PP_3241 DUF4142 domain-containing protein, Pseudomonas putida

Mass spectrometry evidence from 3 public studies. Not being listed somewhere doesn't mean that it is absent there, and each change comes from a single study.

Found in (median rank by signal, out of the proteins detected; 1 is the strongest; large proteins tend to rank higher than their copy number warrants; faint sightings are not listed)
* cultured cells  rank 1700 of 3200 (2 studies, 1700 to 1800)

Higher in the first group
* 24 h vs 8 h in deepwell plates [Pseudomonas putida KT2440 engineered strain 2595]: quantified only in deepwell 24 h (n=3)

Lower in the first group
* 50 uM PQQ vs DMSO, start-phase culture [Pseudomonas putida KT2440 cells]: 2.6× (n=4)